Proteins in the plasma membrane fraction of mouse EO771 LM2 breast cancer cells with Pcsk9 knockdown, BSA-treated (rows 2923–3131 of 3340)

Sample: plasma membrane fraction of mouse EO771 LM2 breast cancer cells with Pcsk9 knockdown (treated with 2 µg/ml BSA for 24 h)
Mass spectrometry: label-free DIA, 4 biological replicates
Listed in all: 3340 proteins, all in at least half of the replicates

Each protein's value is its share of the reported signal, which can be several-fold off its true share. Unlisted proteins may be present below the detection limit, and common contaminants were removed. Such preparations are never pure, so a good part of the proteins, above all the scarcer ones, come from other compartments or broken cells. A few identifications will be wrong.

gene,protein id,protein name,amount (ppm),known location
Blvra,Q9CY64,Biliverdin reductase A,18,cytoplasm and cytosol
Mbd3,Q9Z2D8,Methyl-CpG-binding domain protein 3,18,nucleus and chromosome
Lrrc1,Q80VQ1,Leucine-rich repeat-containing protein 1,18,cytoplasm and membrane
Exoc5,Q3TPX4,Exocyst complex component 5,18,cytoplasm and midbody
Dimt1,Q9D0D4,Dimethyladenosine transferase,18,nucleus and nucleoplasm
Cpsf2,O35218,Cleavage and polyadenylation specificity factor subunit 2,18,nucleus
Dip2c,B2RQ71,Disco-interacting protein 2 homolog C,18,
Polr1a,O35134,DNA-directed RNA polymerase I subunit RPA1,18,nucleus and nucleolus
Ankrd17,Q99NH0,Ankyrin repeat domain-containing protein 17,18,cytoplasm and nucleus
Iars2,Q8BIJ6,"Isoleucine--tRNA ligase, mitochondrial",18,mitochondrion
Nln,Q91YP2,"Neurolysin, mitochondrial",18,mitochondrion and cytoplasm
Tor2a,Q8R1J9,Torsin-2A,18,endoplasmic reticulum
Soat1,Q61263,Sterol O-acyltransferase 1,18,endoplasmic reticulum
Thumpd3,P97770,tRNA (guanine(6)-N(2))-methyltransferase THUMP3,18,cytoplasm
Rabep2,Q91WG2,Rab GTPase-binding effector protein 2,18,cytoplasm and early endosome
Dph6,Q9CQ28,Diphthine--ammonia ligase,18,
Atad3a,Q925I1,ATPase family AAA domain-containing protein 3A,18,mitochondrion
Os9,Q8K2C7,Protein OS-9,18,endoplasmic reticulum
Rbpj,P31266,Recombining binding protein suppressor of hairless,18,nucleus and cytoplasm
Rrp1,P56183,Ribosomal RNA processing protein 1 homolog A,17,nucleus and nucleolus
Coasy,Q9DBL7,Bifunctional coenzyme A synthase,17,cytoplasm and mitochondrion
Lsm14a,Q8K2F8,Protein LSM14 homolog A,17,cytoplasm and p-body
Cdk5rap3,Q99LM2,CDK5 regulatory subunit-associated protein 3,17,endoplasmic reticulum and cytoplasm
Ecd,Q9CS74,Protein ecdysoneless homolog,17,cytoplasm and nucleus
Hmgb3,O54879,High mobility group protein B3,17,nucleus and chromosome
Gabpa,Q00422,GA-binding protein alpha chain,17,nucleus
Galnt2,Q6PB93,Polypeptide N-acetylgalactosaminyltransferase 2,17,Golgi and secreted
Spry2,Q9QXV8,Protein sprouty homolog 2,17,cytoplasm and cytoskeleton
Mios,Q8VE19,GATOR2 complex protein MIOS,17,lysosome
Cox7a2,P48771,"Cytochrome c oxidase subunit 7A2, mitochondrial",17,mitochondrion
Acp3,Q8CE08,Prostatic acid phosphatase,17,secreted and cell membrane
Wdr91,Q7TMQ7,WD repeat-containing protein 91,17,early endosome membrane and late endosome membrane
Agap1,E9Q3K3,"Arf-GAP with GTPase, ANK repeat and PH domain-containing protein 1",17,
Ccdc6,D3YZP9,Coiled-coil domain-containing protein 6,17,cytoplasm and cytoskeleton
Coro7,Q9D2V7,Coronin-7,17,Golgi and cytoplasmic vesicle
Exoc6b,A6H5Z3,Exocyst complex component 6B,17,
Prune2,Q52KR3,Protein prune homolog 2,17,cytoplasm
Map4k5,Q8BPM2,Mitogen-activated protein kinase kinase kinase kinase 5,17,cytoplasm
Sf3a2,Q62203,Splicing factor 3A subunit 2,17,nucleus
Spag5,Q7TME2,Sperm-associated antigen 5,17,cytoplasm and cytoskeleton
Poldip2,Q91VA6,Polymerase delta-interacting protein 2,17,mitochondrion and nucleus
Tex11,Q14AT2,Testis-expressed protein 11,17,chromosome
Ptgs1,P22437,Prostaglandin G/H synthase 1,17,microsome membrane and endoplasmic reticulum
Tsnax,Q9QZE7,Translin-associated protein X,17,cytoplasm and perinuclear region
Cstf2,Q8BIQ5,Cleavage stimulation factor subunit 2,17,nucleus
Stard3nl,Q9DCI3,STARD3 N-terminal-like protein,17,late endosome membrane
Prpf31,Q8CCF0,U4/U6 small nuclear ribonucleoprotein Prp31,17,nucleus and cajal body
Sar1b,Q9CQC9,Small COPII coat GTPase SAR1B,17,endoplasmic reticulum and Golgi
Mbnl1,A0A0A6YVV8,Muscleblind-like protein 1,17,
Gstt3,Q99L20,Glutathione S-transferase theta-3,17,cytoplasm
Nit2,Q9JHW2,Omega-amidase NIT2,17,cytoplasm
Haus8,Q99L00,HAUS augmin-like complex subunit 8,17,cytoplasm and cytoskeleton
Psmg2,Q9EST4,Proteasome assembly chaperone 2,17,nucleus
Rce1,P57791,CAAX prenyl protease 2,17,endoplasmic reticulum
Parp3,Q3ULW8,Protein mono-ADP-ribosyltransferase PARP3,17,nucleus and chromosome
Mpi,Q924M7,Mannose-6-phosphate isomerase,17,cytoplasm
Dnaja3,Q99M87,"DnaJ homolog subfamily A member 3, mitochondrial",17,mitochondrion and cytoplasm
Cdk4,P30285,Cyclin-dependent kinase 4,17,cytoplasm and nucleus
Qki,Q9QYS9,KH domain-containing RNA-binding protein QKI,17,cytoplasm and nucleus
Cep89,Q9CZX2,Centrosomal protein of 89 kDa,16,cytoplasm and cytosol
Cdc20,Q9JJ66,Cell division cycle protein 20 homolog,16,cytoplasm and cytoskeleton
Ctdp1,Q7TSG2,RNA polymerase II subunit A C-terminal domain phosphatase,16,nucleus and cytoplasm
Clcn3,E9Q2I1,Chloride channel protein,16,
Fam50a,Q9WV03,Protein FAM50A,16,nucleus
Lrch3,Q8BVU0,DISP complex protein LRCH3,16,cytoplasm
Stat1,P42225,Signal transducer and activator of transcription 1,16,cytoplasm and nucleus
Ddrgk1,Q80WW9,DDRGK domain-containing protein 1,16,endoplasmic reticulum
Rnf213,E9Q555,E3 ubiquitin-protein ligase RNF213,16,cytoplasm and cytosol
Vac14,Q80WQ2,Protein VAC14 homolog,16,endosome membrane and microsome membrane
Pak1ip1,Q9DCE5,p21-activated protein kinase-interacting protein 1,16,nucleus and nucleolus
Slirp,Q9D8T7,"SRA stem-loop-interacting RNA-binding protein, mitochondrial",16,mitochondrion and nucleus
Dlg3,P70175,Disks large homolog 3,16,
Rilpl1,Q9JJC6,RILP-like protein 1,16,cytoplasm and cytosol
Trappc6b,Q9D289,Trafficking protein particle complex subunit 6B,16,Golgi and endoplasmic reticulum
Uqcc1,Q9CWU6,Ubiquinol-cytochrome c reductase complex assembly factor 1,16,mitochondrion and cytoplasmic vesicle
Pdhb,Q9D051,"Pyruvate dehydrogenase E1 component subunit beta, mitochondrial",16,mitochondrion
Hnrnpdl,Q9Z130,Heterogeneous nuclear ribonucleoprotein D-like,16,nucleus and cytoplasm
Hp1bp3,Q3TEA8,Heterochromatin protein 1-binding protein 3,16,nucleus and chromosome
Exoc1,Q8R3S6,Exocyst complex component 1,16,midbody and midbody ring
Pkn2,Q8BWW9,Serine/threonine-protein kinase N2,16,cytoplasm and nucleus
Gtse1,Q8R080,G2 and S phase-expressed protein 1,16,cytoplasm and cytoskeleton
Cbx3,P23198,Chromobox protein homolog 3,16,nucleus
Uxs1,Q91XL3,UDP-glucuronic acid decarboxylase 1,16,Golgi
Meak7,Q8K0P3,MTOR-associated protein MEAK7,16,membrane and cytoplasm
Cpt2,P52825,"Carnitine O-palmitoyltransferase 2, mitochondrial",16,mitochondrion
Nelfa,Q8BG30,Negative elongation factor A,16,nucleus
Hnrnpul1,Q8VDM6,Heterogeneous nuclear ribonucleoprotein U-like protein 1,16,nucleus
Gtf2e2,Q9D902,General transcription factor IIE subunit 2,16,nucleus
Sqle,P52019,Squalene monooxygenase,16,microsome membrane and endoplasmic reticulum
Ilf3,Q9Z1X4,Interleukin enhancer-binding factor 3,16,nucleus and nucleolus
Tbl1xr1/Tbl1x,Q8BHJ5,F-box-like/WD repeat-containing protein TBL1XR1,16,nucleus
Carhsp1,Q9CR86,Calcium-regulated heat stable protein 1,16,cytoplasm and p-body
Fundc2,Q9D6K8,FUN14 domain-containing protein 2,16,mitochondrion and nucleus
Luc7l3,Q5SUF2,Luc7-like protein 3,16,nucleus
Maged1,Q9QYH6,Melanoma-associated antigen D1,16,nucleus and cytoplasm
Mff,Q6PCP5,Mitochondrial fission factor,16,mitochondrion and peroxisome
Commd6,Q3V4B5,COMM domain-containing protein 6,16,nucleus and cytoplasm
Ivd,Q9JHI5,"Isovaleryl-CoA dehydrogenase, mitochondrial",16,mitochondrion
Commd2,Q8BXC6,COMM domain-containing protein 2,15,cytoplasm
Prkab1,Q9R078,5'-AMP-activated protein kinase subunit beta-1,15,
Ssbp1,Q9CYR0,"Single-stranded DNA-binding protein, mitochondrial",15,mitochondrion
Ampd2,Q9DBT5,AMP deaminase 2,15,
Smyd5,Q3TYX3,Protein-lysine N-trimethyltransferase SMYD5,15,cytoplasm
Ndufb10,Q9DCS9,NADH dehydrogenase [ubiquinone] 1 beta subcomplex subunit 10,15,mitochondrion
Rapgef1,A0A5F8MPI9,Rap guanine nucleotide exchange factor (GEF) 1,15,
Pbk,Q9JJ78,Lymphokine-activated killer T-cell-originated protein kinase,15,
Mrps22,Q9CXW2,Small ribosomal subunit protein mS22,15,mitochondrion
Tmem237,Q3V0J1,Transmembrane protein 237,15,membrane and cell projection
Nck2,O55033,Cytoplasmic protein NCK2,15,cytoplasm and endoplasmic reticulum
Tdp2,Q9JJX7,Tyrosyl-DNA phosphodiesterase 2,15,nucleus and pml body
Gns,Q8BFR4,N-acetylglucosamine-6-sulfatase,15,lysosome
Prag1,Q571I4,Inactive tyrosine-protein kinase PRAG1,15,cytoplasm and nucleus
Znrf2,Q71FD5,E3 ubiquitin-protein ligase ZNRF2,15,endosome membrane and lysosome
Pmf1,Q9CPV5,Polyamine-modulated factor 1,15,nucleus and chromosome
Nup188,Q6ZQH8,Nucleoporin NUP188,15,nucleus and nuclear pore complex
Slc22a5,Q9Z0E8,Organic cation/carnitine transporter 2,15,apical cell membrane and basal cell membrane
Med4,Q9CQA5,Mediator of RNA polymerase II transcription subunit 4,15,nucleus
Dpy30,Q99LT0,Protein dpy-30 homolog,15,nucleus and Golgi
Nelfcd,Q922L6,Negative elongation factor D,15,nucleus
Pelo,Q80X73,Protein pelota homolog,15,cytoplasm
Cdc42ep4,Q9JM96,Cdc42 effector protein 4,15,endomembrane system and cytoplasm
Mtx1,P47802,Metaxin-1,15,mitochondrion
Hmgcl,P38060,"Hydroxymethylglutaryl-CoA lyase, mitochondrial",15,mitochondrion and peroxisome
Pno1,Q9CPS7,RNA-binding protein PNO1,15,nucleus and nucleolus
Ints7,Q7TQK1,Integrator complex subunit 7,15,nucleus and chromosome
Hnrnpr,Q8VHM5,Heterogeneous nuclear ribonucleoprotein R,15,
Nnt,Q61941,"NAD(P) transhydrogenase, mitochondrial",15,mitochondrion
Snx16,Q8C080,Sorting nexin-16,15,early endosome membrane and late endosome membrane
Mcu,Q3UMR5,"Calcium uniporter protein, mitochondrial",14,mitochondrion
Orc4,O88708,Origin recognition complex subunit 4,14,nucleus
Zc3h15,Q3TIV5,Zinc finger CCCH domain-containing protein 15,14,cytoplasm and nucleus
Anapc7,Q9WVM3,Anaphase-promoting complex subunit 7,14,cytoplasm and cytoskeleton
Ccnd1,P25322,G1/S-specific cyclin-D1,14,nucleus and cytoplasm
Lsm14b,Q8CGC4,Protein LSM14 homolog B,14,cytoplasm and cytoplasmic ribonucleoprotein granule
Tamm41,Q3TUH1,"Phosphatidate cytidylyltransferase, mitochondrial",14,mitochondrion
Cnot11,Q9CWN7,CCR4-NOT transcription complex subunit 11,14,cytoplasm and nucleus
Rrp12,Q6P5B0,RRP12-like protein,14,nucleus and nucleolus
Pura,P42669,Transcriptional activator protein Pur-alpha,14,nucleus
Metap1,Q8BP48,Methionine aminopeptidase 1,14,cytoplasm
Sav1,Q8VEB2,Protein salvador homolog 1,14,nucleus and cytoplasm
Phpt1,Q9DAK9,14 kDa phosphohistidine phosphatase,14,cytoplasm
Cmtr1,Q9DBC3,Cap-specific mRNA (nucleoside-2'-O-)-methyltransferase 1,14,nucleus
Nfxl1,E9Q8I7,"Nuclear transcription factor, X-box-binding-like 1",14,
Nxn,P97346,Nucleoredoxin,14,cytoplasm and cytosol
Tbc1d4,E9Q6Q8,TBC1 domain family member 4,14,
Fam118a,Q91YN1,Protein FAM118A,14,membrane
Fpgs,P48760,"Folylpolyglutamate synthase, mitochondrial",14,mitochondrion and cytoplasm
Agpat1,O35083,1-acyl-sn-glycerol-3-phosphate acyltransferase alpha,14,endoplasmic reticulum
Gpat4,Q8K2C8,Glycerol-3-phosphate acyltransferase 4,14,endoplasmic reticulum
Pdcd4,Q61823,Programmed cell death protein 4,14,nucleus and cytoplasm
Sec16a,E9QAT4,Protein transport protein Sec16A,14,endoplasmic reticulum and Golgi
Ncbp2,Q9CQ49,Nuclear cap-binding protein subunit 2,14,nucleus and cytoplasm
Xrn1,P97789,5'-3' exoribonuclease 1,14,cytoplasm
Fhip2a,Q8CDM8,FHF complex subunit HOOK interacting protein 2A,13,
Crot,Q9DC50,Peroxisomal carnitine O-octanoyltransferase,13,peroxisome
Acsl6,Q91WC3,Long-chain-fatty-acid--CoA ligase 6,13,mitochondrion and peroxisome
Igfbp4,P47879,Insulin-like growth factor-binding protein 4,13,secreted
Tsc1,Q9EP53,Hamartin,13,lysosome and cytoplasm
Aspscr1,Q8VBT9,Tether containing UBX domain for GLUT4,13,endomembrane system and endoplasmic reticulum
Stxbp5,Q8K400,Syntaxin-binding protein 5,13,cytoplasm and cell membrane
Eif4g3,Q80XI3,Eukaryotic translation initiation factor 4 gamma 3,13,
Nagpa,Q8BJ48,N-acetylglucosamine-1-phosphodiester alpha-N-acetylglucosaminidase,13,Golgi
Magt1,Q9CQY5,Dolichyl-diphosphooligosaccharide--protein glycosyltransferase subunit MAGT1,13,cell membrane and endoplasmic reticulum
Lgals3bp,Q07797,Galectin-3-binding protein,13,secreted and extracellular space
Mecr,Q9DCS3,"Enoyl-[acyl-carrier-protein] reductase, mitochondrial",13,mitochondrion
Fn3krp,Q8K274,Ketosamine-3-kinase,13,
Ndufs3,Q9DCT2,"NADH dehydrogenase [ubiquinone] iron-sulfur protein 3, mitochondrial",13,mitochondrion
Slc35f5,Q8R314,Solute carrier family 35 member F5,13,membrane
Ugp2,Q91ZJ5,UTP--glucose-1-phosphate uridylyltransferase,13,cytoplasm
Caskin2,Q8VHK1,Caskin-2,13,cytoplasm
Luc7l2,Q7TNC4,Putative RNA-binding protein Luc7-like 2,13,nucleus and nucleoplasm
Pspc1,Q8R326,Paraspeckle component 1,13,nucleus and nucleolus
Fam111a,Q9D2L9,Serine protease FAM111A,13,nucleus and chromosome
Nedd1,P33215,Protein NEDD1,13,cytoplasm and cytoskeleton
Zdhhc2,P59267,Palmitoyltransferase ZDHHC2,13,postsynaptic density and postsynaptic recycling endosome membrane
Stard3,Q61542,StAR-related lipid transfer protein 3,13,late endosome membrane
Pcyox1,Q9CQF9,Prenylcysteine oxidase 1,13,lysosome
Syvn1,Q9DBY1,E3 ubiquitin-protein ligase synoviolin,13,endoplasmic reticulum
Pum2,Q80U58,Pumilio homolog 2,13,cytoplasm and cytoplasmic granule
Ndc1,Q8VCB1,Nucleoporin NDC1,13,nucleus and nuclear pore complex
Slc26a2,Q62273,Sulfate transporter,13,cell membrane and apical cell membrane
Nop14,Q8R3N1,Nucleolar protein 14,13,nucleus and nucleolus
Paf1,Q8K2T8,RNA polymerase II-associated factor 1 homolog,12,nucleus
Btaf1,E9QAE3,B-TFIID TATA-box-binding protein-associated factor 1,12,
Ctbp1,O88712,C-terminal-binding protein 1,12,cytoplasm and nucleus
Tns2,Q8CGB6,Tensin-2,12,cell junction and focal adhesion
Vill,Q91YD6,Villin-like protein,12,
Rbm26,Q6NZN0,RNA-binding protein 26,12,
Apool,Q78IK4,MICOS complex subunit Mic27,12,mitochondrion
Shcbp1,Q9Z179,SHC SH2 domain-binding protein 1,12,midbody and cytoplasm
Pimreg,Q8BFY7,Protein PIMREG,12,nucleus and nucleolus
Ercc2,O08811,General transcription and DNA repair factor IIH helicase subunit XPD,12,nucleus and cytoplasm
Ndc80,Q9D0F1,Kinetochore protein NDC80 homolog,12,nucleus and chromosome
Wdr18,Q4VBE8,WD repeat-containing protein 18,12,nucleus and nucleolus
Nus1,Q99LJ8,Dehydrodolichyl diphosphate synthase complex subunit Nus1,12,endoplasmic reticulum
Sf3a3,Q9D554,Splicing factor 3A subunit 3,12,nucleus
Mrpl22,Q8BU88,Large ribosomal subunit protein uL22m,12,mitochondrion
Spdl1,Q923A2,Protein Spindly,12,cytoplasm and cytoskeleton
Kdm3b,Q6ZPY7,Lysine-specific demethylase 3B,12,nucleus
Ubr5,Q80TP3,E3 ubiquitin-protein ligase UBR5,12,nucleus and cytoplasm
Poglut2,Q9JHP7,Protein O-glucosyltransferase 2,12,endoplasmic reticulum
Cmpk1,Q9DBP5,UMP-CMP kinase,12,nucleus and cytoplasm
Rassf1,Q99MK9,Ras association domain-containing protein 1,12,cytoplasm and cytoskeleton
Akt1s1,Q9D1F4,Proline-rich AKT1 substrate 1,12,cytoplasm and cytosol
Cers6,Q8C172,Ceramide synthase 6,12,endoplasmic reticulum
Arhgap21,Q6DFV3,Rho GTPase-activating protein 21,12,Golgi and cell junction
Scly,Q9JLI6,Selenocysteine lyase,12,cytoplasm and cytosol
Tarbp1,E9Q368,tRNA (guanosine(18)-2'-O)-methyltransferase TARBP1,12,
Dennd2a,Q8C4S8,DENN domain-containing protein 2A,12,cytoplasm and cytoskeleton